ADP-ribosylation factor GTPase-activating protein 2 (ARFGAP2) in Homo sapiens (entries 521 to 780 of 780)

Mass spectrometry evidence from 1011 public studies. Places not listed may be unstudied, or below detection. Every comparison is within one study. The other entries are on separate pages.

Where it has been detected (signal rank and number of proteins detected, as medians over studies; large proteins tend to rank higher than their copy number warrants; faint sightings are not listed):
  low-density neutrophils [#2100 of 3200 (1 study)]
  HSB-2 cells [#2100 of 3300 (1 study)]
  NBL-S cells [#2300 of 3900 (1 study)]
  meibomian gland carcinoma cells [#2300 of 3800 (1 study)]
  olfactory neuroepithelial cells [#2000 of 2900 (1 study)]
  HFF-1 cells (Homo sapiens with Human betaherpesvirus 5) [#2700 of 5100 (1 study)]
  143B cells [#2500 of 4500 (1 study)]
  colon submucosa/wall [#2000 of 3000 (1 study)]
  OVCAR-8 cells [#3000 of 6300 (2 studies, 2200 to 3700)]
  prostate cancer cells [#3700 of 9600 (1 study)]
  substantia nigra [#2700 of 5000 (2 studies, 2500 to 2800)]
  rectal cancer [#2400 of 4000 (1 study)]
  SUP-T1 cells [#2100 of 3100 (1 study)]
  middle temporal gyrus [#2200 of 3200 (1 study)]
  bone marrow mesenchymal progenitor cells [#2200 of 3500 (1 study)]
  A549-ACE2 cells (Homo sapiens with Severe acute respiratory syndrome-related coronavirus) [#2900 of 5700 (1 study)]
  patient-derived tumoroids [#3100 of 6600 (1 study)]
  pluripotent stem cell-derived neurons [#2400 of 4100 (1 study)]
  astrocytes (Homo sapiens with Human immunodeficiency virus 1 with Severe acute respiratory syndrome coronavirus 2) [#2900 of 5600 (1 study)]
  stem cell-derived cerebral organoids [#2900 of 5600 (1 study)]
  chronic lymphocytic leukemia cells [#2400 of 3800 (3 studies, 1800 to 2500)]
  skin-derived mast cells [#2400 of 4100 (1 study)]
  CCRF-CEM cells [#2300 of 3600 (1 study)]
  HEK293 Flp-In cells [#3500 of 8400 (1 study)]
  sensorimotor cortex [#2200 of 3200 (1 study)]
  myotubes [#2300 of 3500 (2 studies, 1500 to 3100)]
  HMC3 cells [#3500 of 8100 (2 studies, 3300 to 3700)]
  acute myeloid leukemia cells [#2500 of 4300 (1 study)]
  tonsil [#2700 of 5000 (1 study)]
  tumor pericytes [#2900 of 5600 (1 study)]
  adrenal gland [#3200 of 6900 (2 studies, 2400 to 4100)]
  iPSC-derived neuronal cells [#3400 of 7600 (1 study)]
  MDA-MB-415 cells [#2500 of 4000 (1 study)]
  liver sinusoidal endothelial cells [#3200 of 6800 (1 study)]
  MAST109 cells [#3700 of 8700 (1 study)]
  gingival fibroblasts (Homo sapiens with Human alphaherpesvirus 1) [#2900 of 5200 (1 study)]
  myocardium [#3100 of 6000 (1 study)]
  skull [#2800 of 5100 (1 study)]
  breast [#3200 of 6600 (2 studies, 1600 to 4900)]
  P12-ICHIKAWA cells [#2300 of 3300 (1 study)]
  peripheral blood AML blasts [#3000 of 5500 (1 study)]
  AC16 cells [#3200 of 6500 (2 studies, 2600 to 3800)]
  HK-2 cells (Homo sapiens with Severe acute respiratory syndrome coronavirus 2) [#2600 of 4300 (1 study)]
  BT40 cells [#2700 of 4600 (1 study)]
  colon mucosa [#2600 of 4200 (1 study)]
  white matter [#3400 of 6900 (1 study)]
  neuroblastoma cells [#2500 of 3800 (1 study)]
  LM3 cells [#3000 of 5300 (1 study)]
  DKFZ-BT66 cells [#3100 of 5700 (1 study)]
  colorectal cancer organoids [#3300 of 6300 (2 studies, 2100 to 4400)]
  skeletal muscle [#2900 of 4900 (2 studies, 2500 to 3300)]
  VCaP cells [#3300 of 6300 (2 studies)]
  RCC4 cells [#3300 of 6300 (1 study)]
  HEL cells [#3100 of 5500 (1 study)]
  blood neutrophils [#2800 of 4500 (3 studies, 2700 to 3300)]
  SK-N-BE(2) cells (Homo sapiens with Human alphaherpesvirus 3) [#3100 of 5600 (1 study)]
  ChiPS4 cells [#2600 of 3900 (1 study)]
  OV81.2 cells [#3600 of 7200 (1 study)]
  temporal lobe [#2600 of 3800 (1 study)]
  aortic valve [#2600 of 3800 (1 study)]
  HepAD38 cells [#2800 of 4400 (1 study)]
  heart [#2800 of 4300 (2 studies, 2800 to 2900)]
  cultured breast cell line [#3600 of 6900 (1 study)]
  BE(2)-C cells [#3700 of 7400 (1 study)]
  LNCaP cells [#3400 of 6300 (5 studies, 1400 to 3500)]
  PEO1 cells [#3400 of 6300 (1 study)]
  choroid plexus organoids [#3400 of 6300 (1 study)]
  HCCLM3 cells [#3300 of 5800 (1 study)]
  iPSC-derived midbrain progenitor cells [#3600 of 6700 (1 study)]
  pelvis bone marrow [#3200 of 5500 (1 study)]
  thoracic aorta [#3600 of 6800 (1 study)]
  left atrium [#3200 of 5300 (1 study)]
  head and neck squamous cell carcinoma tumor [#4200 of 9200 (1 study)]
  vertebra bone marrow [#3300 of 5400 (1 study)]
  cultured adipocytes [#3400 of 6000 (1 study)]
  induced hepatocytes [#3400 of 5900 (1 study)]
  bronchoalveolar lavage fluid [#3000 of 4600 (1 study)]
  bladder cancer cell lines [#3100 of 4900 (1 study)]
  cervical squamous cell carcinoma cells [#3600 of 6300 (1 study)]
  cerebral cortex [#3400 of 5600 (3 studies, 2700 to 4200)]
  lung microvascular endothelial cells [#3000 of 4600 (1 study)]
  Ewing sarcoma xenograft tumors (Homo sapiens with Mus musculus) [#3400 of 5600 (1 study)]
  stem cell-derived islets [#3100 of 4700 (1 study)]
  urinary bladder [#3100 of 4600 (1 study)]
  cultured cancer cells [#4100 of 8300 (1 study)]
  A549 cells (Homo sapiens with Human adenovirus C serotype 5) [#3400 of 5600 (1 study)]
  NCI-H2030 cells [#3600 of 6200 (1 study)]
  proximal tubular epithelial cells [#3700 of 6400 (1 study)]
  ovarian clear cell carcinoma cells [#3600 of 6100 (1 study)]
  DKFZ-BT40 cells [#3500 of 5600 (1 study)]
  pelvis [#3400 of 5400 (1 study)]
  HMy2.C1R cells [#4200 of 7700 (1 study)]
  OV231 cells [#4100 of 7200 (1 study)]
  H4 cells [#3500 of 5100 (1 study)]
  brain organoids (Homo sapiens with Oropouche virus) [#3600 of 5200 (1 study)]
  N/TERT-1 keratinocytes [#4200 of 6900 (1 study)]
  hepatic stellate cells [#4100 of 6400 (1 study)]
  fibroblasts (Homo sapiens with Human betaherpesvirus 5) [#4300 of 6900 (1 study)]
  KCNR cells [#4900 of 8700 (1 study)]
  enteroids [#4200 of 6300 (1 study)]

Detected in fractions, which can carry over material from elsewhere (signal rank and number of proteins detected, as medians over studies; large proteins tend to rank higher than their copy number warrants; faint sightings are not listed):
  angular gyrus, sarkosyl-insoluble fraction [#610 of 7500 (1 study)]
  K562 cells, NP-40-soluble fraction [#620 of 5400 (1 study)]
  BEAS-2B cells, nucleus [#670 of 3600 (1 study)]
  iPSC-derived motor neurons, synaptosomes [#860 of 3300 (1 study)]
  Huh7 cells, cytoplasm [#1300 of 5700 (1 study)]
  MDA-MB-231 cells, nucleus [#1300 of 4600 (1 study)]
  HEK293F cells, cytoplasm [#1600 of 5700 (1 study)]
  fibroblasts, cytosol [#1700 of 6100 (1 study)]

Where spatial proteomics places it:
  nucleus (UniProt gives cytoplasm and Golgi) [Flp-In 293 cells, U2OS cells]
  cytosol [SGBS adipocytes, SGBS preadipocytes]
  endoplasmic reticulum (UniProt gives cytoplasm and Golgi) [A549 cells]

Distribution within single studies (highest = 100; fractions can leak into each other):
  haematopoietic and lymphoid cancer cell lines 100, large intestine cancer cell lines 77, stomach cancer cell lines 70, pleura cancer cell lines 66, down to biliary tract cancer cell lines 29
  T47D cells 100, HCC1419 cells 81, MCF7 cells 78, HCC38 cells 60, down to HCC1143 cells 45
  HT-29 cells 100, induced pluripotent stem cells 47, RKO cells 34
  OCI-AML3 cells 100, MM6 cells 91, MM1 cells 86, Mono-Mac-6 cells 82, down to HL-60 cells 38
  KOPN-8 cells 100, SEM cells 95, TALL-104 cells 91, Kasumi-2 cells 80, down to 697 cells 26
  TT cells 100, COR-L24 cells 51, KYSE-270 cells 46, SU.86.86 cells 42
  RPE1 cells 100, HCT116 cells 85, U2OS cells 79, HEK293T cells 57
  Hep3B cells 100, SNU-182 cells 62, Huh7 cells 58, HuH-6 cells 56, down to PLC/PRF/5 cells 42
  MCF7 cells 100, K562 cells 83, SK-MEL-147 cells 83, NCI-H1975 cells 82, down to NCI-H2030 cells 36
  SW1990 cells 100, AsPC-1 cells 85, MIA PaCa-2 cells 63, HPAC cells 45, down to Panc 10.05 cells 26
  Hep3B cells 100, SNU-182 cells 62, Huh7 cells 58, Huh-6 cells 56, down to PH5CM-LTb1 cells 38
  CaOV3 cells 100, NIH:OVCAR-3 cells 72, SK-OV-3 cells 66, OVSAHO cells 64, down to IGROV1 cells 38
  fractions of HEK293T cells: whole 100, microsomes 54, SEC61b-positive ER membrane vesicles 43

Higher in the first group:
  human A1847 ovarian cancer cells; dBET6-resistant vs parental: 1.6-fold (n=4)
  human A673 Ewing sarcoma cells with doxycycline-inducible EWSR1-FLI1 shRNA; doxycycline-induced EWSR1-FLI1 knockdown vs untreated: 1.7-fold (n=3)
  surgically resected breast tissue from patients with triple-negative breast cancer; triple-negative breast tumor vs matched adjacent non-tumor tissue: 1.5-fold (n=9)
  human Calu-3 cells; SARS-CoV-2 infection (24 h) vs mock: 1.4-fold (n=3)
  primary chronic lymphocytic leukemia B cells from peripheral blood of patients, cultured ex vivo; 96 h after BCR stimulation vs before stimulation: 1.8-fold (n=6)
  human EW-22 Ewing sarcoma cells with doxycycline-inducible EWSR1-FLI1 shRNA; doxycycline-induced EWSR1-FLI1 knockdown vs untreated: 2.3-fold (n=3)
  human EW-7 Ewing sarcoma cells with doxycycline-inducible EWSR1-FLI1 shRNA; doxycycline-induced EWSR1-FLI1 knockdown vs untreated: 1.6-fold (n=3)
  human HCT116 cells with auxin-inducible degron-tagged UPF1; auxin-induced UPF1 depletion (24 h) vs DMSO: 1.5-fold (n=4)
  human HCT116 colorectal cancer cells; CSC-enriched spheroids in serum-free 3D culture vs adherent parental cells in serum-containing medium: quantified only in CSC spheroids (n=3)
  H9 human embryonic stem cells differentiating into induced neurons by NGN2 induction; day 4 vs day 0 of neuronal differentiation: 1.3-fold (n=2)
  neural progenitor cells differentiated from human induced pluripotent stem cells vs human induced pluripotent stem cells; neural progenitor cells vs pluripotent stem cells: 1.6-fold (n=6)

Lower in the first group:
  human 22Rv1 prostate cancer cells vs human RWPE-1 benign prostate epithelial cells; 22Rv1 prostate cancer cells vs benign RWPE-1 cells, both in MEM: 1.7-fold (n=3)
  human A549 lung carcinoma cells; PRDX6 knockdown vs control siRNA, both with 4 Gy ionizing radiation: 2.3-fold (n=3)
  human cerebral organoids derived from stem cells; day 25 vs day 0 of differentiation: 1.5-fold (n=4)
  human cerebral organoids derived from stem cells; day 43 vs day 0 of differentiation: 1.6-fold (n=4)
  human cerebral organoids derived from stem cells; day 70 vs day 0 of differentiation: 1.6-fold (n=4)
  human cerebral organoids derived from stem cells; day 120 vs day 0 of differentiation: 1.5-fold (n=4)
  10-week cortical organoids differentiated from human induced pluripotent stem cells vs human induced pluripotent stem cells (UCLiOO017-A-1 line); cortical organoids (BrainPhys medium) vs undifferentiated iPSCs: 2.4-fold (n=3)
  microdissected parenchymal regions of pancreas from pancreatic ductal adenocarcinoma patients; neoplastic parenchyma vs histologically healthy acinar parenchyma: 2-fold (n=9)
  human HEK293 cells grown on galactose medium; HA-tagged Orf9b expression vs mock, in TOM70 knockdown cells: quantified only in KD mock (n=4)
  human HEK293 wild-type cells; hypoxia (1% O2, 1 week) vs normoxia (21% O2): 1.8-fold (n=3)
  human HEK293T cells; MG132 vs DMSO in cysteine-free medium: 1.6-fold (n=4)
  human HFF-1 foreskin fibroblasts; HCMV infection (72 h) vs mock, in ZAP knockout cells: 1.5-fold (n=4)
  human HT-1080 fibrosarcoma cells; miR-940 overexpression vs control pre-miR transfection: 1.5-fold (n=4)
  human IMR-32 neuroblastoma cells stably transduced with shRNA lentivirus; PHLDA1 silencing vs control shRNA: 1.8-fold (n=5)
  human Ff-I01 iPSCs differentiated into hepatocyte-like cells in 2D culture; day 7 of differentiation vs day 0 iPSCs: 1.3-fold (n=3)
  human Ff-I01 iPSCs differentiated into hepatocyte-like cells in 2D culture; day 9 of differentiation vs day 0 iPSCs: 1.4-fold (n=3)
  human Ff-I01 iPSCs differentiated into hepatocyte-like cells in 2D culture; day 11 of differentiation vs day 0 iPSCs: 1.5-fold (n=3)
  human Ff-I01 iPSCs differentiated into hepatocyte-like cells in 2D culture; day 13 of differentiation vs day 0 iPSCs: 1.4-fold (n=3)
  human Ff-I01 iPSCs differentiated into hepatocyte-like cells in 2D culture; day 17 of differentiation vs day 0 iPSCs: 1.8-fold (n=2)
  immortalized human KM155C25 skeletal muscle satellite cells; differentiation day 1 (24 h) vs proliferating myoblasts (day -1): 1.3-fold (n=3)
  RIPA-insoluble protein fraction of human liver tissue; severe alcohol-related hepatitis vs healthy liver: 4-fold (n=11)
  human LNCaP prostate cancer cells vs human RWPE-1 benign prostate epithelial cells; LNCaP prostate cancer cells vs benign RWPE-1 cells, both in MEM: 1.7-fold (n=3)
  mitochondria isolated from human MCF-7 cells; ruxolitinib vs untreated, both in hypoxia (1% O2): 1.7-fold
  human MDA-MB-231 breast cancer cells; palbociclib (7 days) vs DMSO, in serum-containing medium: 1.4-fold (n=2)
  human PaTu-8902 pancreatic cancer cells; 500 nM brequinar (7 days) vs DMSO: 1.8-fold (n=3)
  human PaTu-8902 pancreatic cancer cells; 5 uM brequinar (7 days) vs DMSO: 1.5-fold (n=3)
  human ReNcell neural stem cells differentiated into neurons; day 18 vs day 0 of neuronal induction, 3D culture: 1.6-fold (n=2)
  in vitro differentiated human SGBS adipocytes; 10 µM TBBPA vs DMSO (8 days): 1.7-fold (n=4)
  patient-derived SU-DIPGXIII diffuse midline glioma cells; FB23-2 (8 µM, 24 h) vs DMSO: quantified only in DMSO control (n=3)
  undifferentiated human THP-1 monocytic cells; 20 nm ammonium gold nanoparticles (15 µg/mL, 24 h) vs untreated: 1.6-fold (n=3)
  PMA-differentiated human THP-1 macrophages; MVA infection (12 h) vs mock-infected (12 h): 1.3-fold (n=2)
  human U1 promonocytic cells latently infected with HIV-1; DON plus prostratin vs untreated: 1.3-fold (n=3)
  human U-2 OS osteosarcoma cells; CPSF6 knockdown vs non-silencing control, both at 37 °C: 1.5-fold (n=4)
  human U937 promonocytic cells; DON vs untreated: 1.6-fold (n=3)
  human U937 promonocytic cells; DON plus prostratin vs untreated: 1.6-fold (n=3)

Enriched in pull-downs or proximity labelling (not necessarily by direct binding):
  immunoprecipitates from DSP-crosslinked human HCT116 cells; anti-Protrudin immunoprecipitation vs no-antibody control: quantified only in Protrudin IP (n=3)
  anti-FLAG pull-downs from human HEK293 cells stably expressing FLAG-HA-EPOP vs anti-FLAG pull-downs from human HEK293 cells stably expressing FLAG-HA-GFP; EPOP C-terminal mutant pull-down vs GFP alone: 3.5-fold (n=4)
  streptavidin pull-downs of biotinylated proteins from human Flp-In T-REx 293 cells expressing TurboID fusions; TurboID-TMEM192 vs cytosolic TurboID-NES, both after starvation and replenishment: 2.2-fold (n=3)
  pull-downs from the nuclear fraction of DSP-crosslinked human HEK293-F cells; anti-CCT3 IP vs mock IgG IP, nuclear fraction: quantified only in nucleus CCT3 (n=4)
  BioID streptavidin pull-downs from human HEK293T cells; TRMT112-BirA* pull-down vs BirA* alone: 3.5-fold (n=5)
  streptavidin pull-downs of APEX2-labelled proteins from human HEK293T cells expressing APEX2 fusion constructs; wild-type ZFP36L1-APEX2 pull-down vs GFP-APEX2 control: 2.4-fold (n=3)
  streptavidin pull-downs of biotinylated proteins from human HEK-293T cells transduced with lentiviral constructs; TurboID::SQSTM1 pull-down vs TurboID alone: 2.6-fold (n=4)
  streptavidin pull-downs of biotinylated proteins from SGTA-knockout human HepG2 cells expressing BioID2 fusions; wild-type SGTA-BioID2 vs Myc-BioID2: 2.4-fold (n=3)
  streptavidin pull-downs of biotinylated proteins from human Jurkat T cells; Kv1.3-TurboID fusion pull-down vs non-TurboID control pull-down: quantified only in Kv1.3-TurboID (n=3)
  streptavidin pull-downs of miniTurbo proximity labelling in human KBM7 cells; APH1A-miniTurbo pull-down vs GFP-miniTurbo, both DMSO: 2-fold (n=3)
  streptavidin pull-downs of biotinylated proteins from human MRC-5/hTERT lung fibroblasts expressing TurboID fusions; IFNAR2-TurboID vs Lyn11-GFP-TurboID, no IFN-α2: 9.4-fold (n=3)
  streptavidin pull-downs from human NB4 promyelocytic leukemia cells differentiated with ATRA for 7 days; BirA-KINDLIN3 vs wild type, both with biotin: 5.2-fold (n=3)

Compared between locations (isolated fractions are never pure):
  Homo sapiens CD4+ T cells; nucleus vs cytosol, resting cells: 2.1-fold lower (n=3)
  Homo sapiens CD4+ T cells; membrane/organelle fraction vs cytosol, resting cells: 1.5-fold lower (n=3)
  laser-capture microdissected formalin-fixed lung tissue from humans; epithelium overlying fibroblastic foci vs IPF alveoli: 2-fold higher (n=11)
  Homo sapiens; fibroblasts vs embryonic stem cells: 3.1-fold lower (n=3)
  laser-capture microdissected formalin-fixed lung tissue from humans; fibroblastic foci vs IPF alveoli: 4.5-fold higher (n=12)
  human HEK293T cells expressing cleavable epitope-tagged REEP5; microsomes vs cell lysate: 1.5-fold lower (n=3)
  human HEK293T cells expressing cleavable epitope-tagged SEC61b; microsomes vs cell lysate: 1.9-fold lower (n=3)
  Homo sapiens; HT-29 cells vs iPSCs: 2.1-fold higher (n=3)
  Homo sapiens; HUVECs vs iPSCs: 2.1-fold higher (n=3)
  Homo sapiens; KURAMOCHI vs CAOV3 cells: 1.7-fold lower (n=6)
  Homo sapiens; stroma vs tumor epithelium: 2-fold lower (n=15)
  Homo sapiens; PC3 vs 22RV1 cells, both vehicle controls in full medium: 1.6-fold higher (n=2)
  Homo sapiens; RKO cells vs iPSCs: 1.4-fold lower (n=3)

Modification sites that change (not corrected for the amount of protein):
  K105 acetylation (Q8N6H7): human HAP1 cells; MS-275 (3 µM, 24 h) vs untreated: 1.4-fold lower (n=3)
  K105 acetylation (Q8N6H7): human HAP1 cells; HDAC3 knockout with catalytically inactive HDAC3 vs wild type: 1.4-fold lower (n=3)
  K253 acetylation (Q8N6H7): human HAP1 cells; MS-275 (3 µM, 24 h) vs untreated: 1.4-fold lower (n=3)
  S146 phosphorylation (Q8N6H7): human 5637 bladder cancer cells; hypoxia and glucose deprivation vs normoxia and glucose-replete: 1.7-fold lower (n=3)
  S146 phosphorylation (Q8N6H7): human NCI-H358 lung cancer cells; MRTX1257 (24 h) vs DMSO: 1.5-fold lower (n=4)
  S146 phosphorylation (Q8N6H7): human HMEC-1 microvascular endothelial cells; calcium ionophore-derived EVs (30 min) vs PBS: 2.3-fold lower (n=3)
  S146 phosphorylation (Q8N6H7): human Jurkat T cells; activation for 6 h vs unstimulated: 2.2-fold lower (n=3)
  S146 phosphorylation (Q8N6H7): human SW-480 colorectal adenocarcinoma cells; LB-100 (4 µM, 12 h) vs untreated: 1.5-fold higher (n=4)
  S211 phosphorylation (Q8N6H7): human D425 medulloblastoma cells; Prostetin (250 nM, 1 h) vs DMSO, both stimulated with bFGF: 1.4-fold lower (n=3)
  S211 phosphorylation (Q8N6H7): human PC3 prostate cancer cells; 10 µM KBU2046 (4 h) vs vehicle: 1.5-fold higher (n=3)
  S211 phosphorylation (Q8N6H7): human retinal pigment epithelial cells; USP7 inhibitor (2 h) vs untreated: 2.4-fold higher (n=3)
  S211 phosphorylation (Q8N6H7): human retinal pigment epithelial cells; USP7 inhibitor (4 h) vs untreated: 4-fold higher (n=2)
  S211 phosphorylation (Q8N6H7): human retinal pigment epithelial cells; okadaic acid vs untreated: 3.4-fold higher (n=3)
  S237 phosphorylation (Q8N6H7): human MIA PaCa-2 cells; 10% serum (10 min) vs untreated: 8.1-fold lower (n=4)
  S240 phosphorylation (Q8N6H7): human BT-474 cells; 10% serum (10 min) vs untreated: 2.4-fold lower (n=4)
  S240 phosphorylation (Q8N6H7): human DLD-1 cells; 10% serum (10 min) vs untreated: 1.5-fold lower (n=4)
  S240 phosphorylation (Q8N6H7): human OVCAR5 ovarian cancer cells; cisplatin for 24 h vs untreated, V5 control cells: 2.4-fold lower (n=4)
  S240 phosphorylation (Q8N6H7): human pluripotent stem cells differentiating into cerebral organoids; 8 days vs 0 min of differentiation: 1.6-fold higher (n=4)
  S315 phosphorylation (Q8N6H7): human cardiac myocytes (HCM) in culture; 10% serum (10 min) vs untreated: 250-fold higher (n=4)
  S334 phosphorylation (Q8N6H7): human BT-474 cells; 10% serum (10 min) vs untreated: 3.2-fold higher (n=4)
  S334 phosphorylation (Q8N6H7): human cardiac myocytes (HCM) in culture; 10% serum (10 min) vs untreated: 5.6-fold higher (n=4)
  S334 phosphorylation (Q8N6H7): human DLD-1 cells; 10% serum (10 min) vs untreated: 4.1-fold higher (n=4)
  S334 phosphorylation (Q8N6H7): human HaCaT cells; 10% serum (10 min) vs untreated: 4.6-fold higher (n=4)
  S334 phosphorylation (Q8N6H7): human HepG2 cells; 10% serum (10 min) vs untreated: 3.1-fold higher (n=4)
  S334 phosphorylation (Q8N6H7): human MIA PaCa-2 cells; 10% serum (10 min) vs untreated: 2.8-fold higher (n=4)
  S334 phosphorylation (Q8N6H7): human ML-1 cells; 10% serum (10 min) vs untreated: 5.7-fold higher (n=4)
  S334 phosphorylation (Q8N6H7): human WM239a melanoma cells stably expressing BRAF V600E; trametinib (1 µM, 2 h) vs DMSO: 4.7-fold lower (n=4)
  S364 phosphorylation (Q8N6H7): human cardiac myocytes (HCM) in culture; 10% serum (10 min) vs untreated: 3.2-fold higher (n=4)
  S364 phosphorylation (Q8N6H7): human retinal pigment epithelial cells; okadaic acid vs untreated: 3.2-fold higher (n=3)
  S368 phosphorylation (Q8N6H7): human BT-474 cells; 10% serum (10 min) vs untreated: 1.6-fold lower (n=4)
  S368 phosphorylation (Q8N6H7): human HaCaT cells; 10% serum (10 min) vs untreated: 3-fold higher (n=4)
  S368 phosphorylation (Q8N6H7): human foreskin fibroblast HFF-1 cells; monkeypox virus infection (24 h) vs mock: 2.1-fold higher (n=5)
  S368 phosphorylation (Q8N6H7): mononuclear cells from acute myeloid leukemia patient blood, snap-frozen; overnight delay vs direct processing, both snap-frozen: 2.6-fold higher (n=2)
  S368 phosphorylation (Q8N6H7): human OVCAR5 ovarian cancer cells; cisplatin for 24 h vs untreated, V5 control cells: 3.1-fold lower (n=4)
  S368 phosphorylation (Q8N6H7): human OVCAR5 ovarian cancer cells; cisplatin for 24 h vs untreated, V5-CT45 cells: 3.3-fold lower (n=4)
  S368 phosphorylation (Q8N6H7): human retinal pigment epithelial cells; USP7 inhibitor (2 h) vs untreated: 1.5-fold lower (n=3)
  S368 phosphorylation (Q8N6H7): human RPE1 epithelial cells; DYRK1B-SFB overexpression (doxycycline, 36 h) vs DYRK1B control line: 1.3-fold higher (n=2)
  S368 phosphorylation (Q8N6H7): human RPE-1 retinal pigment epithelial cells; DYRK1A(WT)-SFB overexpression vs parental: 1.5-fold lower (n=4)
  S368 phosphorylation (Q8N6H7): human RPE-1 retinal pigment epithelial cells; kinase-dead DYRK1A(K188R)-SFB vs wild-type DYRK1A-SFB overexpression: 1.6-fold higher (n=4)
  S368 phosphorylation (Q8N6H7): human SH-SY5Y neuroblastoma cells, serum-starved for 4 h; insulin (10 nM, 15 min) vs unstimulated: 2.6-fold higher (n=5)
  S368 phosphorylation (Q8N6H7): human SH-SY5Y neuroblastoma cells, serum-starved for 4 h; IGF-1 (10 nM, 15 min) vs unstimulated: 2.2-fold higher (n=6)
  S368 phosphorylation (Q8N6H7): human SH-SY5Y neuroblastoma cells, serum-starved for 4 h; 1Ins analog (10 nM, 15 min) vs unstimulated: 1.8-fold higher (n=6)
  S368 phosphorylation (Q8N6H7): human pluripotent stem cells differentiating into cerebral organoids; 8 days vs 0 min of differentiation: 1.4-fold higher (n=4)
  S400 phosphorylation (Q8N6H7): human BL-2 Burkitt lymphoma cells; 30 min anti-IgM stimulation vs unstimulated, both with DMSO solvent: 1.6-fold higher (n=2)
  S414 phosphorylation (Q8N6H7): human RPE1 epithelial cells; DYRK1B-SFB overexpression (doxycycline, 36 h) vs DYRK1B control line: 1.3-fold lower (n=2)
  S432 phosphorylation (Q8N6H7): human BL-2 Burkitt lymphoma cells; 30 min anti-IgM stimulation vs unstimulated, both with DMSO solvent: 2.6-fold lower (n=2)
  S432 phosphorylation (Q8N6H7): washed blood platelets from healthy adult volunteers; CRP-XL (10 µg/ml, 5 min) vs resting: 1.9-fold higher (n=5)
  S432 phosphorylation (Q8N6H7): human BT-474 cells; 10% serum (10 min) vs untreated: 2.2-fold lower (n=4)
  S432 phosphorylation (Q8N6H7): human DLD-1 cells; 10% serum (10 min) vs untreated: 1.9-fold lower (n=4)
  S432 phosphorylation (Q8N6H7): left ventricle myocardium of adult humans; advanced heart failure vs non-failing control: 1.6-fold lower (n=8)
  S432 phosphorylation (Q8N6H7): mononuclear cells from acute myeloid leukemia patient blood, snap-frozen; overnight delay vs direct processing, both snap-frozen: 2.7-fold lower (n=2)
  S432 phosphorylation (Q8N6H7): human ML-1 cells; 10% serum (10 min) vs untreated: 2.2-fold lower (n=4)
  S432 phosphorylation (Q8N6H7): human OVCAR5 ovarian cancer cells; cisplatin for 24 h vs untreated, V5 control cells: quantified only in V5 untreated (n=4)
  S432 phosphorylation (Q8N6H7): human retinal pigment epithelial cells; USP7 inhibitor (2 h) vs untreated: 1.4-fold higher (n=3)
  S432 phosphorylation (Q8N6H7): human retinal pigment epithelial cells; USP7 inhibitor (4 h) vs untreated: 1.5-fold higher (n=2)
  S432 phosphorylation (Q8N6H7): differentiated human SGBS adipocytes at day 12; 2 µM rosiglitazone vs solvent control: quantified only in rosiglitazone (n=4)
  S432 phosphorylation (Q8N6H7): human SW-480 colorectal adenocarcinoma cells; LB-100 (4 µM, 12 h) vs untreated: 3.2-fold higher (n=4)
  S432 phosphorylation (Q8N6H7): human T24 bladder cancer cells; hypoxia and glucose deprivation vs normoxia and glucose-replete: 4-fold lower (n=3)
  S432 and/or S433 phosphorylation (Q8N6H7): human OVCAR-8 ovarian cancer cells; brigatinib (2.5 µM, 24 h) vs untreated: 22-fold lower (n=3)
  S433 phosphorylation (Q8N6H7): human BL-2 Burkitt lymphoma cells; 30 min anti-IgM stimulation vs unstimulated, both with DMSO solvent: 2.4-fold lower (n=2)
  S433 phosphorylation (Q8N6H7): human retinal pigment epithelial cells; USP7 inhibitor (4 h) vs untreated: 1.7-fold higher (n=2)
  S433 phosphorylation (Q8N6H7): human retinal pigment epithelial cells; okadaic acid vs untreated: 1.4-fold higher (n=3)
  S513 phosphorylation (Q8N6H7): human BT-474 cells; 10% serum (10 min) vs untreated: 4.5-fold lower (n=4)
  S513 phosphorylation (Q8N6H7): human HaCaT cells; 10% serum (10 min) vs untreated: 13-fold lower (n=4)
  Y445 phosphorylation (Q8N6H7): human BL-2 Burkitt lymphoma cells; 30 min anti-IgM stimulation vs unstimulated, both with DMSO solvent: 2.7-fold higher (n=2)